# DABB1, Stress-response A/B barrel domain-containing protein DABB1, Arabidopsis thaliana

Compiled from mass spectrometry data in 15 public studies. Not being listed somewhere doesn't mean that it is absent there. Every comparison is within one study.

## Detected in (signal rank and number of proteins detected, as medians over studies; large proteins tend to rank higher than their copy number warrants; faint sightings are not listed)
cultured cells: no. 1900 of 4700 (2 studies, 1800 to 1900)
whole plant: no. 3000 of 7700 (2 studies, 2700 to 3400)
leaf: no. 2700 of 4000 (2 studies, 2500 to 2900)
cell suspension culture: no. 3100 of 4800 (1 study)
seedling: no. 3400 of 5800 (5 studies, 2000 to 3900)
seed: no. 5000 of 7800 (1 study)

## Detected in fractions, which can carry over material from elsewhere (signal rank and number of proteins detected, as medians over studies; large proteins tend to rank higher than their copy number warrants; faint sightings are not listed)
cell suspension culture, soluble fraction: no. 880 of 6000 (1 study)

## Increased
seeds of Arabidopsis thaliana accession Cvi-0 vs seeds of Arabidopsis thaliana accession Col-0; Cvi-0 vs Col-0, imbibed seeds, monosomal fraction: 3.4× (n=3)
whole seedlings of Arabidopsis thaliana Col-0 grown 3 days in the dark; 96 h white light vs 0 h (etiolated): 1.6× (n=3)
Arabidopsis thaliana plants; carbon starvation vs control with carbon, in atg8 nine-gene mutant: 2.2× (n=4)